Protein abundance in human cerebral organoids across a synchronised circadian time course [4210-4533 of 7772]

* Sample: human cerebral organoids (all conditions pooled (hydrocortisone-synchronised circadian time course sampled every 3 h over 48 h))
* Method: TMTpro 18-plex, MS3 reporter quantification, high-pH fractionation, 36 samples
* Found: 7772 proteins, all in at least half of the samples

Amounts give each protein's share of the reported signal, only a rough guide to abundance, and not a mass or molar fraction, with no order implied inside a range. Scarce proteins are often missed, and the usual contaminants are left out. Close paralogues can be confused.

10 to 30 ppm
* AAMP
* ACSS1
* ADGRL2
* AHNAK2
* AKAP1
* AKAP10
* ANAPC1
* APLP1
* ARFGEF3
* ARID4B
* ARK2N
* ARMC9
* ARMCX2
* ARPP19
* B4GALNT1
* B4GAT1
* BCS1L
* BIRC6
* BLTP3B
* BRAT1
* BRD7
* BYSL
* C11orf98
* C1QTNF4
* C1R
* C2CD2L
* C2orf69
* CACTIN
* CAMK2A
* CC2D1B
* CCDC43
* CCDC90B
* CCNT1
* CD2AP
* CDH13
* CDK12
* CELF4
* CENPB
* CES2
* CFAP20
* CHD1
* CHMP2B
* CIZ1
* CLVS2
* CMC1
* CNNM3
* CNOT2
* COL9A1
* COX6C
* CSPG4
* CST3
* CSTF2
* CUL4A
* CWC15
* CXorf38
* DCAF13
* DECR2
* DEGS1
* DHODH
* DHRS1
* DHTKD1
* DHX40
* DHX8
* DMAP1
* DPH5
* DRAP1
* DVL2
* DYNC1I1
* EFR3B
* EGFR
* ELN
* EMC10
* EML3
* ERCC3
* EXOC6
* EXOSC2
* EXOSC9
* EXTL3
* FGFBP3
* FHIP2A
* FKBP5
* FOCAD
* FOXK2
* FPGT
* FUT11
* FYCO1
* FZD2
* GALNT1
* GALNT10
* GAN
* GCC1
* GCHFR
* GDF11
* GDPGP1
* GET4
* GKAP1
* GMEB1
* GTF2F1
* GTF2H4
* GTPBP6
* GUSB
* HAX1
* HEATR5B
* HECA
* HMG20A
* HMGN5
* HMGXB4
* HSD17B8
* IDS
* IGSF21
* IKBKB
* IKBKG
* INPP5F
* INTS2
* INTS3
* INTS4
* IP6K1
* IPO13
* IREB2
* IRS2
* ISY1
* ITPRIP
* JAM3
* JMJD7
* KAT7
* KDM5C
* KIF13B
* KIF14
* KMT2D
* KSR1
* LETMD1
* LIG1
* LMBRD2
* LMTK3
* LOXL3
* LPCAT2
* LRP2
* LRRFIP1
* LSM14A
* LUM
* LYRM4
* LYSMD1
* LYST
* MAD2L1
* MAP2K7
* MAPKAPK3
* MARK1
* MBOAT2
* ME1
* MED23
* MED24
* MEMO1
* METRN
* METTL14
* METTL17
* MFN1
* MICAL1
* MICALL1
* MMGT1
* MNAT1
* MORF4L1
* MOSPD1
* MOSPD2
* MPHOSPH10
* MRPL55
* MRPL9
* MRPS33
* MSANTD2
* MSH3
* MTMR3
* MTPAP
* MYO9B
* MZT1
* MZT2B
* NAA30
* NAT14
* NBN
* NDUFA4L2
* NECAB2
* NFKBIE
* NFYC
* NHERF2
* NIP7
* NISCH
* NOB1
* NPC1
* NUBP1
* NXT1/NXT2
* ODR4
* OLFM2
* OPHN1
* OPLAH
* ORC5
* OSBP2
* OSCP1
* OSTM1
* PACSIN1
* PARN
* PATZ1
* PAWR
* PAXBP1
* PCBD2
* PCLO
* PDCL
* PDRG1
* PEX1
* PHACTR4
* PHF21A
* PHF23
* PIKFYVE
* PKN2
* PLCB4
* PLXNC1
* PNMA1
* POGK
* POLR3A
* POLR3C
* PPFIA1
* PPM1L
* PPP3CC
* PPP4R1
* PRKRIP1
* PRPH
* PSD3
* PSME3IP1
* PTMA
* PTPRD
* PTS
* Q6ZSR9 Uncharacterized protein FLJ45252
* RAB11FIP5
* RAB23
* RAB3B
* RAB3IL1
* RABAC1
* RAPGEF2
* RBKS
* RBM34
* RENBP
* RFX1
* RHPN2
* RIPOR1
* RNASEH2A
* RNF146
* RPF2
* RPS6KA5
* RRM2B
* RRP1
* RTN4R
* SCOC
* SCUBE3
* SDK1
* SESTD1
* SETD3
* SETDB1
* SIL1
* SLC30A1
* SMAP2
* SMG6
* SMG9
* SNAP23
* SNAPIN
* SNIP1
* SNTA1
* SNX11
* SORBS2
* SRA1
* SSBP3
* STAT6
* STK24
* STK33
* STX4
* SYNPO
* SYT11
* TAF4
* TAF5
* TAF6
* TAPT1
* TCF12
* TFE3
* THEM6
* THNSL1
* TIMP2
* TIMP3
* TINAGL1
* TMEM11
* TMEM245
* TMSB15B/TMSB15A
* TMX4
* TP53RK
* TRAF3
* TRAFD1
* TRIM56
* TRIM67
* TRMT1
* TRMT1L
* TRPV4
* TRUB1
* TSKU
* TTC8
* TTC9B
* UBAC2
* UBTD2
* UCKL1
* UNC119
* USE1
* USF2
* UTP6
* VPS37A
* VWA8
* WARS2
* WBP2
* WDR13
* WDR33
* WDR75
* YME1L1
* ZC3H7A
* ZC3HAV1
* ZDHHC13
* ZFYVE21
* ZMYND11
* ZNF280C
* ZNF316
* ZNF384
* ZNF787